**Fatty acids and eicosanoids in untreated mouse RAW 264.7 macrophages at time zero**

RAW 264.7 is a mouse macrophage-like cell line widely used to study inflammatory signalling. These cells were grown in medium with fetal calf serum and harvested before any treatment, as the starting point of a time course with an inflammatory stimulus and a statin. A targeted panel of fatty acids and eicosanoids was measured.

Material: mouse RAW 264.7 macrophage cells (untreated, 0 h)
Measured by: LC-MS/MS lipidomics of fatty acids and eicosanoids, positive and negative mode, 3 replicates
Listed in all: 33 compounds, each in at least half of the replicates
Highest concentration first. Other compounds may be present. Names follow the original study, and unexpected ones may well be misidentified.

| Molecule | Found in |
| --- | --- |
| Oleic acid | 3/3 |
| Palmitic acid | 3/3 |
| Stearic acid | 3/3 |
| Myristic acid | 3/3 |
| Palmitoleic acid | 3/3 |
| Arachidonic acid | 3/3 |
| Linoleic acid | 3/3 |
| 11,14,17-Eicosatrienoic acid | 3/3 |
| DHA | 3/3 |
| Lauric acid | 3/3 |
| DPA | 3/3 |
| Margaric acid | 3/3 |
| Pentadecanoic acid | 3/3 |
| Adrenic acid | 3/3 |
| Dihomo-gamma-linolenic acid | 3/3 |
| Lignoceric acid | 3/3 |
| EPA | 3/3 |
| Arachidic acid | 3/3 |
| 10Z-Heptadecenoic acid | 3/3 |
| alpha-Linolenic acid | 3/3 |
| Behenic acid | 3/3 |
| gamma-Linolenic acid | 3/3 |
| 11,14-Eicosadienoic acid | 3/3 |
| Nervonic acid | 3/3 |
| PGE2 | 3/3 |
| PGF2a | 2/3 |
| PGD2 | 3/3 |
| 15-deoxy-PGD2 | 3/3 |
| 11-HETE | 3/3 |
| Erucic acid | 3/3 |
| 5-HETE | 3/3 |
| Mead acid | 3/3 |
| Stearidonic acid | 3/3 |

Oleic, palmitic and stearic acids dominate, followed by myristic and palmitoleic acids, which is typical of cultured mammalian cells. Polyunsaturated fatty acids such as arachidonic acid and DHA make up a smaller part of the panel. Prostaglandins and HETEs sit far lower, as expected for unstimulated cells.